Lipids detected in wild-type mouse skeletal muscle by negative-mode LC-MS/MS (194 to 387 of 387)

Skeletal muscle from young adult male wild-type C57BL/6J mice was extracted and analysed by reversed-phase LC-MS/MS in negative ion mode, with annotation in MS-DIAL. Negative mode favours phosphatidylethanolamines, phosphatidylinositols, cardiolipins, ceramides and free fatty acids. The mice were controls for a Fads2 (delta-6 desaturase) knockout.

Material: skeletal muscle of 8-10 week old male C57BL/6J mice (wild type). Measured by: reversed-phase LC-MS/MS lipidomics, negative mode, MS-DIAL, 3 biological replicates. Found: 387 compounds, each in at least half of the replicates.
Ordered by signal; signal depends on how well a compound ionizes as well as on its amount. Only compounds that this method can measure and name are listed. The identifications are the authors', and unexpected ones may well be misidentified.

- OxPE 18:1_22:5;O
- PC 15:0_18:2
- PC O-18:2/22:6
- HexCer 16:0;O2/24:0
- Cer 18:1;O2/25:0
- LPE 18:2
- Cer 18:1;O2/20:0
- CL 14:0_18:2_18:1_18:2
- FA 22:4
- PC 14:0_16:1
- CL 14:0_18:2_18:2_18:2
- CL 18:2_18:2_18:2_18:4
- PC 17:0_20:4
- PC 15:0_16:0
- PE O-16:1/20:5
- OxPC 16:0_22:6+3O
- PC 22:5_22:6
- PG 16:0_16:1
- PE 17:0_22:5
- PI 19:0_20:4
- OxPE 18:0_22:6+2O
- LPI 18:0
- PS 22:6_22:6
- PI 16:0_20:5
- PE O-16:2_22:6
- FA 17:1
- PE 16:0_20:5
- CL 36:5_40:8
- PC 17:1_18:1
- PC 20:1_18:2
- PI 18:0_22:4
- PC 16:2_18:2
- PS 19:0_22:6
- Cholesterol sulfate
- PC 22:0_18:1
- PC O-16:1/20:4
- FA 14:1
- OxPE 16:0_22:6+2O
- HexCer 18:1;O2/23:0
- PS 17:0_22:6
- PI 17:0_22:6
- LPE O-18:1
- PE O-17:1/22:5
- LPE O-18:2
- PE 16:0_18:0
- CL 40:6_40:8
- PE O-18:3_22:5
- PI 18:2_22:6
- SM 14:2;O2/20:0
- PE O-20:1/22:6
- PG 18:1_18:1
- PE O-15:1_22:6
- HexCer 43:1;O2
- HexCer 16:1;O2/22:0;O
- PG 18:1_22:6
- PG 16:0_22:5
- HexCer 18:1;O2/22:0
- PC 22:6_22:6
- HexCer 16:1;O2/26:1;O
- PC 16:1_16:2
- OxPC 16:0_20:4+2O
- PE 17:0_20:4
- CL 40:8_42:11
- PI 18:0_17:1
- PE 14:0_22:6
- PE 16:0_16:1
- PE O-18:1/16:0
- PG 22:6_22:6
- PI 17:0_22:5
- LPC 20:4
- OxPE 16:0_22:6+1O
- PI 37:2
- Cer 18:1;O2/21:0
- PG 18:2_22:6
- SM 40:2;O2
- PE 19:0_20:4
- PC 17:1_18:2
- PE 20:0_22:6
- PE 16:1_20:4
- PE 24:0_18:1
- CL 38:4_38:4
- FA 19:0
- PC 14:0_14:0
- LPE 20:4
- LPE 22:5
- Cer-NP t18:0/24:0
- PG 14:0_16:0
- PS 20:4_22:6
- OxPE 18:0_22:6+3O
- FA 22:1
- Cer 18:0;O3/18:0
- PS 24:0_18:1
- PE 16:0_16:0
- PG 16:0_17:1
- PG 18:0_20:4
- FA 19:1
- LPC 16:1
- PE 18:1_18:1
- PE 22:3_22:6
- OxPC 16:0_18:2+1O
- PC O-16:0/16:0
- PG 16:0_20:4
- CL 36:2_36:2
- PE O-18:1_22:4
- SM 40:0;O2
- HexCer 42:3;O2
- PE 22:0_18:1
- PS 20:5_22:6
- PE O-16:1/16:0
- PC O-18:2/16:0
- OxPE 18:1_22:6;O3
- LPE 20:0
- LPC 17:0
- PS 16:0_18:1
- PC 18:0_22:4
- Cer 18:1;O2/26:0
- PG 18:2_18:2
- PI O-44:12
- OxPC 16:0_18:1;O2
- SM 39:1;O2
- FA 24:1
- PS 42:8
- PE 18:0_20:2
- PC 20:1_22:6
- PE O-16:1/16:1
- SM 41:2;O2
- PE 22:1_20:4
- PE O-20:3/22:6
- PC O-18:1/22:6
- PC 19:0_20:4
- SM 37:1;O2
- OxPC 16:0_22:5;O2
- PE 16:2_22:6
- PC O-16:1_18:2
- PE 19:1_22:6
- CL 34:2_36:7
- HexCer 38:1;O2
- PG 16:1_18:2
- PE O-14:1_22:6
- OxPC 18:0_22:6+2O
- HexCer 42:2;O2
- PE 18:4_22:6
- PE O-20:1/18:1
- HexCer 18:1;O2/18:0
- PI 19:0_22:6
- PC 19:0_18:2
- HBMP 16:0_18:0_18:2
- Cer 18:0;O2/16:0
- HexCer 18:1;O2/24:2
- HBMP 16:0/18:1_18:2
- PE 16:1_18:2
- PS 18:1_18:2
- PE O-20:1_20:4
- Cer 18:1;O2/26:1
- PE 18:1_24:1
- LPE 17:0
- PI 41:6
- PE O-19:1/22:6
- Cer 18:0;O3/24:1
- PE O-17:1/18:1
- PG 18:1_20:2
- PI O-35:5
- PI 18:0_20:2
- LPC 15:0
- PE O-17:2_22:6
- PE 17:0_18:2
- SM 34:1;O3
- LPI 20:4
- PE O-20:2/22:6
- LPC 19:0
- FA 23:0
- PS 42:10
- LPA 16:0
- PE 18:0_20:1
- LPE 19:0
- Cer 18:2;O2/16:0
- PI 19:0_22:5
- PE O-18:4_22:6
- PE 19:0_18:2
- PE 22:1_18:2
- CL 32:2_34:3
- HexCer 40:0;O2
- LPC 20:0
- FA 24:6
- LPC 22:5
- PG 16:0_20:5
- PE 14:0_18:2
- PS 16:0_18:2
- OxPC 18:0_18:2+2O
- LPE 20:1
- PE O-15:1/22:5
- FA 24:5
- CL 40:8_44:12
- PC 18:0_24:5